## Cricetulus griseus I79_005522 (Acyl-CoA-binding protein)

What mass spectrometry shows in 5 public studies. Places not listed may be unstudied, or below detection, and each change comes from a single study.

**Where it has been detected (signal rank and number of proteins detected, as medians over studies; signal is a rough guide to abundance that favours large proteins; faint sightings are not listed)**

* CHO-K1 cells	no. 1400 of 4400 (3 studies, 1100 to 3400)
* CHO-K1GS cells	no. 2800 of 4700 (1 study)

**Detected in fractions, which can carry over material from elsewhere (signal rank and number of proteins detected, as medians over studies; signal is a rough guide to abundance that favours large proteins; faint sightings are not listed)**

* CHO cells, culture medium	no. 67 of 1400 (1 study)
* CHO cells, subcellular fractions pooled	no. 300 of 4600 (1 study)